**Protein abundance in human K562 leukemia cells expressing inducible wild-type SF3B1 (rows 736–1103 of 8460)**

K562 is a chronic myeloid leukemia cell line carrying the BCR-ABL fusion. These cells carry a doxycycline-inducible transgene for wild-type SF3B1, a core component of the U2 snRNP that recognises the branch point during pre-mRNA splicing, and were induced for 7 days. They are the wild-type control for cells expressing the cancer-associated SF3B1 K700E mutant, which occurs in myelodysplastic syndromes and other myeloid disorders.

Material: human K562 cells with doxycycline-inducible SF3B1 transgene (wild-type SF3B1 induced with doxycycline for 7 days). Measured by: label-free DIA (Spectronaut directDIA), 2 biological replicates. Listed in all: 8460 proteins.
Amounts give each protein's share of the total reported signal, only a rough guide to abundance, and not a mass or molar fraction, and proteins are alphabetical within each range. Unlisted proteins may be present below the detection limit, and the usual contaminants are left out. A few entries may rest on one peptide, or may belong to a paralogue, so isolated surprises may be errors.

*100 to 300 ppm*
- AAAS (Aladin) [Q9NRG9]
- ABCE1 (ATP-binding cassette sub-family E member 1) [P61221]
- ABHD14B (Putative protein-lysine deacylase ABHD14B) [Q96IU4]
- ACADM (Medium-chain specific acyl-CoA dehydrogenase, mitochondrial) [P11310]
- ACO2 (Aconitate hydratase, mitochondrial) [Q99798]
- ACOT7 (Cytosolic acyl coenzyme A thioester hydrolase) [O00154]
- ACTG1 (Actin, cytoplasmic 2) [P63261]
- ACTR2 (Actin-related protein 2) [P61160]
- ACTR3 (Actin-related protein 3) [P61158]
- ADK (Adenosine kinase) [P55263]
- ADSS2 (Adenylosuccinate synthetase isozyme 2) [P30520]
- AFG3L2 (Mitochondrial inner membrane m-AAA protease component AFG3L2) [Q9Y4W6]
- AIMP2 (Aminoacyl tRNA synthase complex-interacting multifunctional protein 2) [Q13155]
- AK1 (Adenylate kinase isoenzyme 1) [P00568]
- AKR1A1 (Aldo-keto reductase family 1 member A1) [P14550]
- ALDH18A1 (Delta-1-pyrroline-5-carboxylate synthase) [P54886]
- ANKRD28 (Serine/threonine-protein phosphatase 6 regulatory ankyrin repeat subunit A) [O15084]
- ANXA6 (Annexin A6) [P08133]
- APEH (Acylamino-acid-releasing enzyme) [P13798]
- API5 (Apoptosis inhibitor 5) [Q9BZZ5]
- ARHGEF1 (Rho guanine nucleotide exchange factor 1) [Q92888]
- ARHGEF2 (Rho guanine nucleotide exchange factor 2) [Q92974]
- ARL8B (ADP-ribosylation factor-like protein 8B) [Q9NVJ2]
- ARPC3 (Actin-related protein 2/3 complex subunit 3) [O15145]
- ARPC4 (Actin-related protein 2/3 complex subunit 4) [P59998]
- ATP5IF1 (ATPase inhibitor, mitochondrial) [Q9UII2]
- ATP5ME (ATP synthase F(0) complex subunit e, mitochondrial) [P56385]
- ATP6V1A (V-type proton ATPase catalytic subunit A) [P38606]
- ATP6V1G1 (V-type proton ATPase subunit G 1) [O75348]
- BAG2 (BAG family molecular chaperone regulator 2) [O95816]
- BSG (Basigin) [P35613]
- BTF3 (Transcription factor BTF3) [P20290]
- BYSL (Bystin) [Q13895]
- CA8 (Carbonic anhydrase-related protein) [P35219]
- CAND1 (Cullin-associated NEDD8-dissociated protein 1) [Q86VP6]
- CAPN2 (Calpain-2 catalytic subunit) [P17655]
- CAPNS1 (Calpain small subunit 1) [P04632]
- CAPRIN1 (Caprin-1) [Q14444]
- CARHSP1 (Calcium-regulated heat-stable protein 1) [Q9Y2V2]
- CARM1 (Histone-arginine methyltransferase CARM1) [Q86X55]
- CBX5 (Chromobox protein homolog 5) [P45973]
- CCAR1 (Cell division cycle and apoptosis regulator protein 1) [Q8IX12]
- CD2AP (CD2-associated protein) [Q9Y5K6]
- CDK2 (Cyclin-dependent kinase 2) [P24941]
- CDV3 (Protein CDV3 homolog) [Q9UKY7]
- CHCHD2 (Coiled-coil-helix-coiled-coil-helix domain-containing protein 2) [Q9Y6H1]
- CHCHD3 (MICOS complex subunit MIC19) [Q9NX63]
- CHD4 (Chromodomain-helicase-DNA-binding protein 4) [Q14839]
- CHERP (Calcium homeostasis endoplasmic reticulum protein) [Q8IWX8]
- CHMP4B (Charged multivesicular body protein 4b) [Q9H444]
- CIAPIN1 (Anamorsin) [Q6FI81]
- CLTB (Clathrin light chain B) [P09497]
- CMPK1 (UMP-CMP kinase) [P30085]
- CNDP2 (Cytosolic non-specific dipeptidase) [Q96KP4]
- COASY (Bifunctional coenzyme A synthase) [Q13057]
- COPB1 (Coatomer subunit beta) [P53618]
- COPG2 (Coatomer subunit gamma-2) [Q9UBF2]
- COPZ1 (Coatomer subunit zeta-1) [P61923]
- CORO1A (Coronin-1A) [P31146]
- CORO1C (Coronin-1C) [Q9ULV4]
- CPNE3 (Copine-3) [O75131]
- CPSF6 (Cleavage and polyadenylation specificity factor subunit 6) [Q16630]
- CRYZ (Quinone oxidoreductase) [Q08257]
- CSTF2 (Cleavage stimulation factor subunit 2) [P33240]
- CTNNBL1 (Beta-catenin-like protein 1) [Q8WYA6]
- CUTA (Protein CutA) [O60888]
- DAD1 (Dolichyl-diphosphooligosaccharide--protein glycosyltransferase subunit DAD1) [P61803]
- DBN1 (Drebrin) [Q16643]
- DCTN2 (Dynactin subunit 2) [Q13561]
- DCTPP1 (dCTP pyrophosphatase 1) [Q9H773]
- DDB1 (DNA damage-binding protein 1) [Q16531]
- DDT (D-dopachrome decarboxylase) [P30046]
- DDX18 (ATP-dependent RNA helicase DDX18) [Q9NVP1]
- DDX19A (ATP-dependent RNA helicase DDX19A) [Q9NUU7]
- DDX23 (Probable ATP-dependent RNA helicase DDX23) [Q9BUQ8]
- DDX39A (ATP-dependent RNA helicase DDX39A) [O00148]
- DDX41 (Probable ATP-dependent RNA helicase DDX41) [Q9UJV9]
- DDX6 (Probable ATP-dependent RNA helicase DDX6) [P26196]
- DHX15 (ATP-dependent RNA helicase DHX15) [O43143]
- DHX30 (ATP-dependent RNA helicase DHX30) [Q7L2E3]
- DIABLO (Diablo IAP-binding mitochondrial protein) [Q9NR28]
- DIAPH1 (Protein diaphanous homolog 1) [O60610]
- DNAJA2 (DnaJ homolog subfamily A member 2) [O60884]
- DNAJC8 (DnaJ homolog subfamily C member 8) [O75937]
- DNM1L (Dynamin-1-like protein) [O00429]
- DNMT1 (DNA (cytosine-5)-methyltransferase 1) [P26358]
- DOP1B (Protein DOP1B) [Q9Y3R5]
- DPP3 (Dipeptidyl peptidase 3) [Q9NY33]
- DYNC1I2 (Cytoplasmic dynein 1 intermediate chain 2) [Q13409]
- EBP (3-beta-hydroxysteroid-Delta(8),Delta(7)-isomerase) [Q15125]
- ECH1 (Delta(3,5)-Delta(2,4)-dienoyl-CoA isomerase, mitochondrial) [Q13011]
- ECHS1 (Enoyl-CoA hydratase, mitochondrial) [P30084]
- EDF1 (Endothelial differentiation-related factor 1) [O60869]
- EFHD2 (EF-hand domain-containing protein D2) [Q96C19]
- EIF2A (Eukaryotic translation initiation factor 2A) [Q9BY44]
- EIF2B5 (Translation initiation factor eIF2B subunit epsilon) [Q13144]
- EIF3H (Eukaryotic translation initiation factor 3 subunit H) [O15372]
- EIF3I (Eukaryotic translation initiation factor 3 subunit I) [Q13347]
- EIF3K (Eukaryotic translation initiation factor 3 subunit K) [Q9UBQ5]
- EIF3M (Eukaryotic translation initiation factor 3 subunit M) [Q7L2H7]
- EIF4G2 (Eukaryotic translation initiation factor 4 gamma 2) [P78344]
- EIF5B (Eukaryotic translation initiation factor 5B) [O60841]
- ENSA (Alpha-endosulfine) [O43768]
- ERO1A (ERO1-like protein alpha) [Q96HE7]
- ERP44 (Endoplasmic reticulum resident protein 44) [Q9BS26]
- EXOSC3 (Exosome complex component RRP40) [Q9NQT5]
- EXOSC6 (Exosome complex component MTR3) [Q5RKV6]
- FAM98B (Protein FAM98B) [Q52LJ0]
- FBXO45 (F-box/SPRY domain-containing protein 1) [P0C2W1]
- FDPS (Farnesyl pyrophosphate synthase) [P14324]
- FLOT1 (Flotillin-1) [O75955]
- GALK1 (Galactokinase) [P51570]
- GAPVD1 (GTPase-activating protein and VPS9 domain-containing protein 1) [Q14C86]
- GAR1 (H/ACA ribonucleoprotein complex subunit 1) [Q9NY12]
- GCLM (Glutamate--cysteine ligase regulatory subunit) [P48507]
- GCN1 (Stalled ribosome sensor GCN1) [Q92616]
- GET3 (ATPase GET3) [O43681]
- GFM1 (Elongation factor G, mitochondrial) [Q96RP9]
- GGCT (Gamma-glutamylcyclotransferase) [O75223]
- GNAI2 (Guanine nucleotide-binding protein G(i) subunit alpha-2) [P04899]
- GNB1 (Guanine nucleotide-binding protein G(I)/G(S)/G(T) subunit beta-1) [P62873]
- GNG5 (Guanine nucleotide-binding protein G(I)/G(S)/G(O) subunit gamma-5) [P63218]
- GRB2 (Growth factor receptor-bound protein 2) [P62993]
- GRPEL1 (GrpE protein homolog 1, mitochondrial) [Q9HAV7]
- GSPT1 (Eukaryotic peptide chain release factor GTP-binding subunit ERF3A) [P15170]
- GTPBP4 (GTP-binding protein 4) [Q9BZE4]
- GTSF1 (Gametocyte-specific factor 1) [Q8WW33]
- HADH (Hydroxyacyl-coenzyme A dehydrogenase, mitochondrial) [Q16836]
- HDAC1 (Histone deacetylase 1) [Q13547]
- HDLBP (Vigilin) [Q00341]
- HEATR1 (HEAT repeat-containing protein 1) [Q9H583]
- HEXB (Beta-hexosaminidase subunit beta) [P07686]
- HMBS (Porphobilinogen deaminase) [P08397]
- HMGB1 (High mobility group protein B1) [P09429]
- HNRNPLL (Heterogeneous nuclear ribonucleoprotein L-like) [Q8WVV9]
- HNRNPUL1 (Heterogeneous nuclear ribonucleoprotein U-like protein 1) [Q9BUJ2]
- HP1BP3 (Heterochromatin protein 1-binding protein 3) [Q5SSJ5]
- HSD17B4 (Peroxisomal multifunctional enzyme type 2) [P51659]
- HSPBP1 (Hsp70-binding protein 1) [Q9NZL4]
- IARS2 (Isoleucine--tRNA ligase, mitochondrial) [Q9NSE4]
- ICAM1 (Intercellular adhesion molecule 1) [P05362]
- IK (Protein Red) [Q13123]
- IPO5 (Importin-5) [O00410]
- JAGN1 (Protein jagunal homolog 1) [Q8N5M9]
- KDM1A (Lysine-specific histone demethylase 1A) [O60341]
- KIF2A (Kinesin-like protein KIF2A) [O00139]
- KIF5B (Kinesin-1 heavy chain) [P33176]
- KPNA6 (Importin subunit alpha-7) [O60684]
- LARP1 (La-related protein 1) [Q6PKG0]
- LONP1 (Lon protease homolog, mitochondrial) [P36776]
- LRRC47 (Leucine-rich repeat-containing protein 47) [Q8N1G4]
- LSM12 (Protein LSM12) [Q3MHD2]
- LUC7L2 (Putative RNA-binding protein Luc7-like 2) [Q9Y383]
- LUZP1 (Leucine zipper protein 1) [Q86V48]
- MAGOHB (Protein mago nashi homolog 2) [Q96A72]
- MAT2A (S-adenosylmethionine synthase isoform type-2) [P31153]
- MOGS (Mannosyl-oligosaccharide glucosidase) [Q13724]
- MPDU1 (Mannose-P-dolichol utilization defect 1 protein) [O75352]
- MPP1 (55 kDa erythrocyte membrane protein) [Q00013]
- MRPS22 (Small ribosomal subunit protein mS22) [P82650]
- MRPS34 (Small ribosomal subunit protein mS34) [P82930]
- MTCH2 (Mitochondrial carrier homolog 2) [Q9Y6C9]
- MTREX (Exosome RNA helicase MTR4) [P42285]
- MYDGF (Myeloid-derived growth factor) [Q969H8]
- MYL6 (Myosin light polypeptide 6) [P60660]
- NAA15 (N-alpha-acetyltransferase 15, NatA auxiliary subunit) [Q9BXJ9]
- NAA50 (N-alpha-acetyltransferase 50) [Q9GZZ1]
- NAP1L4 (Nucleosome assembly protein 1-like 4) [Q99733]
- NAPG (Gamma-soluble NSF attachment protein) [Q99747]
- NAXE (NAD(P)H-hydrate epimerase) [Q8NCW5]
- NCBP1 (Nuclear cap-binding protein subunit 1) [Q09161]
- NCKAP1 (Nck-associated protein 1) [Q9Y2A7]
- NDUFA2 (NADH dehydrogenase [ubiquinone] 1 alpha subcomplex subunit 2) [O43678]
- NDUFA4 (Cytochrome c oxidase subunit NDUFA4) [O00483]
- NDUFA5 (NADH dehydrogenase [ubiquinone] 1 alpha subcomplex subunit 5) [Q16718]
- NDUFA9 (NADH dehydrogenase [ubiquinone] 1 alpha subcomplex subunit 9, mitochondrial) [Q16795]
- NDUFAB1 (Acyl carrier protein, mitochondrial) [O14561]
- NDUFAF3 (NADH dehydrogenase [ubiquinone] 1 alpha subcomplex assembly factor 3) [Q9BU61]
- NDUFAF4 (NADH dehydrogenase [ubiquinone] 1 alpha subcomplex assembly factor 4) [Q9P032]
- NDUFB10 (NADH dehydrogenase [ubiquinone] 1 beta subcomplex subunit 10) [O96000]
- NDUFB11 (NADH dehydrogenase [ubiquinone] 1 beta subcomplex subunit 11, mitochondrial) [Q9NX14]
- NDUFS2 (NADH dehydrogenase [ubiquinone] iron-sulfur protein 2, mitochondrial) [O75306]
- NDUFS3 (NADH dehydrogenase [ubiquinone] iron-sulfur protein 3, mitochondrial) [O75489]
- NDUFS7 (NADH dehydrogenase [ubiquinone] iron-sulfur protein 7, mitochondrial) [O75251]
- NDUFV2 (NADH dehydrogenase [ubiquinone] flavoprotein 2, mitochondrial) [P19404]
- NHERF1 (Na(+)/H(+) exchange regulatory cofactor NHE-RF1) [O14745]
- NMT1 (Glycylpeptide N-tetradecanoyltransferase 1) [P30419]
- NOLC1 (Nucleolar and coiled-body phosphoprotein 1) [Q14978]
- NOP2 (28S rRNA (cytosine(4447)-C(5))-methyltransferase) [P46087]
- NOP56 (Nucleolar protein 56) [O00567]
- NPEPPS (Puromycin-sensitive aminopeptidase) [P55786]
- NSF (Vesicle-fusing ATPase) [P46459]
- NTMT1 (N-terminal Xaa-Pro-Lys N-methyltransferase 1) [Q9BV86]
- NUCKS1 (Nuclear ubiquitous casein and cyclin-dependent kinase substrate 1) [Q9H1E3]
- NUDT21 (Cleavage and polyadenylation specificity factor subunit 5) [O43809]
- NUDT5 (ADP-sugar pyrophosphatase) [Q9UKK9]
- NUP205 (Nuclear pore complex protein Nup205) [Q92621]
- NUP43 (Nucleoporin Nup43) [Q8NFH3]
- NUP98 (Nuclear pore complex protein Nup98-Nup96) [P52948]
- OTUB1 (Ubiquitin thioesterase OTUB1) [Q96FW1]
- PABPC4 (Polyadenylate-binding protein 4) [Q13310]
- PAK2 (Serine/threonine-protein kinase PAK 2) [Q13177]
- PALS2 (Protein PALS2) [Q9NZW5]
- PBK (Lymphokine-activated killer T-cell-originated protein kinase) [Q96KB5]
- PDCD5 (Programmed cell death protein 5) [O14737]
- PDCD6 (Programmed cell death protein 6) [O75340]
- PES1 (Pescadillo homolog) [O00541]
- PFAS (Phosphoribosylformylglycinamidine synthase) [O15067]
- PFDN2 (Prefoldin subunit 2) [Q9UHV9]
- PFDN6 (Prefoldin subunit 6) [O15212]
- PGM2 (Phosphopentomutase) [Q96G03]
- PGRMC1 (Membrane-associated progesterone receptor component 1) [O00264]
- PKP4 (Plakophilin-4) [Q99569]
- PLD3 (5'-3' exonuclease PLD3) [Q8IV08]
- PLIN3 (Perilipin-3) [O60664]
- PLOD3 (Multifunctional procollagen lysine hydroxylase and glycosyltransferase LH3) [O60568]
- PMPCB (Mitochondrial-processing peptidase subunit beta) [O75439]
- PNN (Pinin) [Q9H307]
- POLR1C (DNA-directed RNA polymerases I and III subunit RPAC1) [O15160]
- POLR2E (DNA-directed RNA polymerases I, II, and III subunit RPABC1) [P19388]
- POLR2H (DNA-directed RNA polymerases I, II, and III subunit RPABC3) [P52434]
- POR (NADPH--cytochrome P450 reductase) [P16435]
- PPID (Peptidyl-prolyl cis-trans isomerase D) [Q08752]
- PPM1G (Protein phosphatase 1G) [O15355]
- PPME1 (Protein phosphatase methylesterase 1) [Q9Y570]
- PPP1CC (Serine/threonine-protein phosphatase PP1-gamma catalytic subunit) [P36873]
- PPP2CB (Serine/threonine-protein phosphatase 2A catalytic subunit beta isoform) [P62714]
- PPP2R2A (Serine/threonine-protein phosphatase 2A 55 kDa regulatory subunit B alpha isoform) [P63151]
- PQBP1 (Polyglutamine-binding protein 1) [O60828]
- PRDX4 (Peroxiredoxin-4) [Q13162]
- PRPF40A (Pre-mRNA-processing factor 40 homolog A) [O75400]
- PRPF6 (Pre-mRNA-processing factor 6) [O94906]
- PRPF8 (Pre-mRNA-processing-splicing factor 8) [Q6P2Q9]
- PRPS2 (Ribose-phosphate pyrophosphokinase 2) [P11908]
- PRRC2A (Protein PRRC2A) [P48634]
- PRXL2A (Peroxiredoxin-like 2A) [Q9BRX8]
- PSMA2 (Proteasome subunit alpha type-2) [P25787]
- PSMB3 (Proteasome subunit beta type-3) [P49720]
- PSMC2 (26S proteasome regulatory subunit 7) [P35998]
- PSMC6 (26S proteasome regulatory subunit 10B) [P62333]
- PSMD1 (26S proteasome non-ATPase regulatory subunit 1) [Q99460]
- PSMD14 (26S proteasome non-ATPase regulatory subunit 14) [O00487]
- PSMD6 (26S proteasome non-ATPase regulatory subunit 6) [Q15008]
- PSMD7 (26S proteasome non-ATPase regulatory subunit 7) [P51665]
- PSME2 (Proteasome activator complex subunit 2) [Q9UL46]
- PSPC1 (Paraspeckle component 1) [Q8WXF1]
- PYCR2 (Pyrroline-5-carboxylate reductase 2) [Q96C36]
- RAB1A (Ras-related protein Rab-1A) [P62820]
- RAB21 (Ras-related protein Rab-21) [Q9UL25]
- RAB5A (Ras-related protein Rab-5A) [P20339]
- RAC2 (Ras-related C3 botulinum toxin substrate 2) [P15153]
- RALB (Ras-related protein Ral-B) [P11234]
- RAVER1 (Ribonucleoprotein PTB-binding 1) [Q8IY67]
- RBM3 (RNA-binding protein 3) [P98179]
- RBM39 (RNA-binding protein 39) [Q14498]
- RBM4B (RNA-binding protein 4B) [Q9BQ04]
- RBM8A (RNA-binding protein 8A) [Q9Y5S9]
- RECQL (ATP-dependent DNA helicase Q1) [P46063]
- REXO2 (Oligoribonuclease, mitochondrial) [Q9Y3B8]
- RFC2 (Replication factor C subunit 2) [P35250]
- RFC5 (Replication factor C subunit 5) [P40937]
- RNPS1 (RNA-binding protein with serine-rich domain 1) [Q15287]
- RO60 (RNA-binding protein RO60) [P10155]
- RPA1 (Replication protein A 70 kDa DNA-binding subunit) [P27694]
- RPL14 (Large ribosomal subunit protein eL14) [P50914]
- RPL21 (Large ribosomal subunit protein eL21) [P46778]
- RPL36AL (Ribosomal protein eL42-like) [Q969Q0]
- RPL37A (Large ribosomal subunit protein eL43) [P61513]
- RPLP1 (Large ribosomal subunit protein P1) [P05386]
- RPN2 (Dolichyl-diphosphooligosaccharide--protein glycosyltransferase subunit 2) [P04844]
- RPS15 (Small ribosomal subunit protein uS19) [P62841]
- RPS24 (Small ribosomal subunit protein eS24) [P62847]
- RRM2 (Ribonucleoside-diphosphate reductase subunit M2) [P31350]
- RRP12 (RRP12-like protein) [Q5JTH9]
- RRP1B (Ribosomal RNA processing protein 1 homolog B) [Q14684]
- RRS1 (Ribosome biogenesis regulatory protein homolog) [Q15050]
- SAE1 (SUMO-activating enzyme subunit 1) [Q9UBE0]
- SAP18 (Histone deacetylase complex subunit SAP18) [O00422]
- SART3 (Spliceosome associated factor 3, U4/U6 recycling protein) [Q15020]
- SBDS (Ribosome maturation protein SBDS) [Q9Y3A5]
- SCFD1 (Sec1 family domain-containing protein 1) [Q8WVM8]
- SDHB (Succinate dehydrogenase [ubiquinone] iron-sulfur subunit, mitochondrial) [P21912]
- SEC13 (Protein SEC13 homolog) [P55735]
- SEC22B (Vesicle-trafficking protein SEC22b) [O75396]
- SEC31A (Protein transport protein Sec31A) [O94979]
- SENP6 (Sentrin-specific protease 6) [Q9GZR1]
- SEPTIN2 (Septin-2) [Q15019]
- SEPTIN8 (Septin-8) [Q92599]
- SERPINB1 (Leukocyte elastase inhibitor) [P30740]
- SF1 (Splicing factor 1) [Q15637]
- SF3A1 (Splicing factor 3A subunit 1) [Q15459]
- SF3B6 (Splicing factor 3B subunit 6) [Q9Y3B4]
- SH3GL1 (Endophilin-A2) [Q99961]
- SLC1A5 (Neutral amino acid transporter B(0)) [Q15758]
- SLC25A11 (Mitochondrial 2-oxoglutarate/malate carrier protein) [Q02978]
- SLC3A2 (Amino acid transporter heavy chain SLC3A2) [P08195]
- SLIRP (SRA stem-loop-interacting RNA-binding protein, mitochondrial) [Q9GZT3]
- SMAP2 (Stromal membrane-associated protein 2) [Q8WU79]
- SMARCE1 (SWI/SNF-related matrix-associated actin-dependent regulator of chromatin subfamily E member 1) [Q969G3]
- SMS (Spermine synthase) [P52788]
- SNAP29 (Synaptosomal-associated protein 29) [O95721]
- SNRNP40 (U5 small nuclear ribonucleoprotein 40 kDa protein) [Q96DI7]
- SNRPA (U1 small nuclear ribonucleoprotein A) [P09012]
- SNRPD1 (Small nuclear ribonucleoprotein Sm D1) [P62314]
- SON (Protein SON) [P18583]
- SORD (Sorbitol dehydrogenase) [Q00796]
- SPTBN1 (Spectrin beta chain, non-erythrocytic 1) [Q01082]
- SRP68 (Signal recognition particle subunit SRP68) [Q9UHB9]
- SRPK1 (SRSF protein kinase 1) [Q96SB4]
- SRRT (Serrate RNA effector molecule homolog) [Q9BXP5]
- SSR4 (Translocon-associated protein subunit delta) [P51571]
- SSRP1 (FACT complex subunit SSRP1) [Q08945]
- STAG2 (Cohesin subunit SA-2) [Q8N3U4]
- STOM (Stomatin) [P27105]
- STOML2 (Stomatin-like protein 2, mitochondrial) [Q9UJZ1]
- STT3A (Dolichyl-diphosphooligosaccharide--protein glycosyltransferase subunit STT3A) [P46977]
- SUPT4H1 (Transcription elongation factor SPT4) [P63272]
- TBCE (Tubulin-specific chaperone E) [Q15813]
- TCEA1 (Transcription elongation factor A protein 1) [P23193]
- TCOF1 (Treacle protein) [Q13428]
- THRAP3 (Thyroid hormone receptor-associated protein 3) [Q9Y2W1]
- TIA1 (Cytotoxic granule associated RNA binding protein TIA1) [P31483]
- TIMM44 (Mitochondrial import inner membrane translocase subunit TIM44) [O43615]
- TMEM167A (Protein kish-A) [Q8TBQ9]
- TNPO1 (Transportin-1) [Q92973]
- TNPO3 (Transportin-3) [Q9Y5L0]
- TOMM40 (Mitochondrial import receptor subunit TOM40 homolog) [O96008]
- TOMM5 (Mitochondrial import receptor subunit TOM5 homolog) [Q8N4H5]
- TOP1 (DNA topoisomerase 1) [P11387]
- TOR1AIP1 (Torsin-1A-interacting protein 1) [Q5JTV8]
- TPD52L2 (Tumor protein D54) [O43399]
- TPMT (Thiopurine S-methyltransferase) [P51580]
- TPR (Nucleoprotein TPR) [P12270]
- TPT1 (Translationally-controlled tumor protein) [P13693]
- TRA2B (Transformer-2 protein homolog beta) [P62995]
- TRIP13 (Pachytene checkpoint protein 2 homolog) [Q15645]
- TRMT2A (tRNA (uracil-5-)-methyltransferase homolog A) [Q8IZ69]
- TTC1 (Tetratricopeptide repeat protein 1) [Q99614]
- TTLL12 (Tubulin--tyrosine ligase-like protein 12) [Q14166]
- TUBB2A (Tubulin beta-2A chain) [Q13885]
- TUBB6 (Tubulin beta-6 chain) [Q9BUF5]
- TXNDC12 (Thioredoxin domain-containing protein 12) [O95881]
- TXNRD1 (Thioredoxin reductase 1, cytoplasmic) [Q16881]
- TXNRD2 (Thioredoxin reductase 2, mitochondrial) [Q9NNW7]
- UAP1 (UDP-N-acetylhexosamine pyrophosphorylase) [Q16222]
- UBA2 (SUMO-activating enzyme subunit 2) [Q9UBT2]
- UBLCP1 (Ubiquitin-like domain-containing CTD phosphatase 1) [Q8WVY7]
- UBQLN1 (Ubiquilin-1) [Q9UMX0]
- UBR4 (E3 ubiquitin-protein ligase UBR4) [Q5T4S7]
- UCHL5 (Ubiquitin carboxyl-terminal hydrolase isozyme L5) [Q9Y5K5]
- UFD1 (Ubiquitin recognition factor in ER-associated degradation protein 1) [Q92890]
- UFM1 (Ubiquitin-fold modifier 1) [P61960]
- UQCRB (Cytochrome b-c1 complex subunit 7) [P14927]
- UQCRH (Cytochrome b-c1 complex subunit 6, mitochondrial) [P07919]
- UQCRQ (Cytochrome b-c1 complex subunit 8) [O14949]
- USO1 (General vesicular transport factor p115) [O60763]
- USP10 (Ubiquitin carboxyl-terminal hydrolase 10) [Q14694]
- VASP (Vasodilator-stimulated phosphoprotein) [P50552]
- VBP1 (Prefoldin subunit 3) [P61758]
- VMA21 (Vacuolar ATPase assembly integral membrane protein VMA21) [Q3ZAQ7]
- VRK1 (Serine/threonine-protein kinase VRK1) [Q99986]
- VWA8 (von Willebrand factor A domain-containing protein 8) [A3KMH1]
- XPO7 (Exportin-7) [Q9UIA9]
- YTHDC2 (3'-5' RNA helicase YTHDC2) [Q9H6S0]
- ZC3HAV1 (Zinc finger CCCH-type antiviral protein 1) [Q7Z2W4]
- ZNF740 (Zinc finger protein 740) [Q8NDX6]
- ZRANB2 (Zinc finger Ran-binding domain-containing protein 2) [O95218]
- ZYX (Zyxin) [Q15942]